## Arabidopsis thaliana Regulator of chromosome condensation (RCC1) family protein (At1g19880)

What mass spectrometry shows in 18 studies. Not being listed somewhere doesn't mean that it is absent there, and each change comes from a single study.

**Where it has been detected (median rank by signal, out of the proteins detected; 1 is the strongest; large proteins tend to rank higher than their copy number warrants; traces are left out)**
mature pollen	#1800 of 3700 (1 study)
cultured cells	#2100 of 5100 (2 studies, 1600 to 2600)
seedling	#2400 of 5300 (4 studies, 970 to 3900)
leaf	#2200 of 4300 (1 study)
root	#4000 of 7100 (2 studies, 3400 to 4500)
whole plant	#6100 of 10000 (1 study)
seed	#5400 of 7800 (1 study)

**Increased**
phosphate vs phosphate-starved [Arabidopsis thaliana suspension cell cultures]: 1.6x (n=4)

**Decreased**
nitrogen starvation vs control with nitrogen [Arabidopsis thaliana Col-0 plants]: 3.6x (n=4)
nitrogen starvation vs control with nitrogen, in atg5 knockout [Arabidopsis thaliana plants]: 3.3x (n=4)
nitrogen starvation vs control with nitrogen, in atg7 knockout [Arabidopsis thaliana plants]: quantified only in atg7 control (n=4)

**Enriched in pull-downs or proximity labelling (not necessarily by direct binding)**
YFP-RH3 pull-down vs untransformed control, Pst DC3000 hrcC- inoculated [anti-GFP pull-downs from leaves of adult Arabidopsis thaliana plants inoculated with Pseudomonas syringae pv. tomato DC3000 hrcC-]: quantified only in RH3 hrcC- (n=3)
GBPL3-TurboID-3HA pull-down vs wild-type control pull-down [streptavidin pull-downs from biotin-treated 7-day-old Arabidopsis thaliana seedlings]: quantified only in GBPL3 bait (n=2)
ACINUS-TurboID vs TurboID-YFP control [streptavidin pull-downs from 10-day-old Arabidopsis thaliana seedlings]: 4.1x (n=3)
histone H2B-TurboID pull-down vs nuclear TurboID-YFP control [biotin-labelled streptavidin pull-downs from transgenic Arabidopsis thaliana seedlings expressing nuclear TurboID-YFP]: 2.5x (n=3)
RSB-TurboID pull-down vs YFP-TurboID control [streptavidin pull-downs from biotin-treated Arabidopsis thaliana seedlings expressing TurboID fusions]: 2.7x (n=3)